Title: Arabidopsis thaliana MORF5 (Multiple organellar RNA editing factor 5, chloroplastic/mitochondrial) [Q9C7Y2]

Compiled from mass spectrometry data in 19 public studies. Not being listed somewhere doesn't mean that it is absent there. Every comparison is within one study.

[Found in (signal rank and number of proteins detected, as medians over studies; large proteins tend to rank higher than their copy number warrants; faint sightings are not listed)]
- cell suspension culture	rank 810 of 4800 (1 study)
- mature pollen	rank 720 of 3700 (1 study)
- embryo	rank 640 of 1900 (1 study)
- cultured cells	rank 1300 of 5100 (2 studies, 980 to 1600)
- seedling	rank 1800 of 6200 (4 studies, 1700 to 1900)
- shoot	rank 2000 of 4100 (2 studies, 1000 to 3000)
- dry seed	rank 1800 of 2800 (1 study)
- root	rank 3200 of 6100 (2 studies, 2900 to 3500)
- whole plant	rank 3900 of 8500 (2 studies, 3700 to 4000)
- seed	rank 3800 of 7800 (1 study)

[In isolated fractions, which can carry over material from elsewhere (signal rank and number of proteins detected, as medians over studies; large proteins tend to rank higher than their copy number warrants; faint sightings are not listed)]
- cell suspension culture, soluble fraction	rank 620 of 6000 (1 study)

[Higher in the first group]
- imbibed (48 h) vs after-ripened seeds, monosomal fraction [seeds of Arabidopsis thaliana accession Cvi-0]: 4.3-fold (n=3)

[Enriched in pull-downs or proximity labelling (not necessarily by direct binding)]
- IMTACT affinity-purified vs crude mitochondrial fraction, flower buds [mitochondria from flower buds of Arabidopsis thaliana expressing the IMTACT construct]: 5.1-fold (n=4)